# Caenorhabditis elegans CELE_F35E12.10 – CUB-like domain-containing protein

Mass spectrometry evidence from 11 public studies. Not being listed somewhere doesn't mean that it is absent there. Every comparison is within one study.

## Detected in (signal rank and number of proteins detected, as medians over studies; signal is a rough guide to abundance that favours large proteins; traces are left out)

- intestine | #680 of 2100 (1 study)
- adult worm | #940 of 1900 (1 study)
- whole body | #2100 of 5100 (3 studies, 1300 to 2600)
- young adult | #2400 of 5400 (1 study)
- gonad | #1700 of 2700 (1 study)
- whole organism | #2700 of 4400 (2 studies, 2100 to 3300)
- whole animal | #3000 of 5500 (2 studies, 3000 to 3100)

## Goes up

- adult day 10 vs adult day 1, in single whole adult Caenorhabditis elegans worms: 3.3× (n=10)
- adult day 5 vs adult day 1, in single whole adult Caenorhabditis elegans worms: 2.7× (n=11)
- day 6 vs day 0, wild type, in insoluble protein aggregates from Caenorhabditis elegans: 2.8× (n=3)
- day 5 vs day 1 of adulthood, wild type, in whole adult C. elegans worms: 2.2× (n=4)
- day 15 vs day 1 of adulthood, wild type, in whole adult C. elegans worms: 2.3× (n=4)
- tif-1A RNAi vs control RNAi at adult day 12, in whole adult Caenorhabditis elegans worms fed E. coli HT115: 1.8× (n=5)
- vhl-1(ok161) mutant vs wild type, in young adult Caenorhabditis elegans worms: 3.1× (n=3)

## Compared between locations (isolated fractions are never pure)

- gonad vs intestine, single-worm tissue, in Caenorhabditis elegans: 14× lower (n=6)
- gonad vs intestine, tissue pooled from five worms, in Caenorhabditis elegans: 6× lower (n=4)
- gonad vs intestine, in Caenorhabditis elegans: 11× lower (n=3)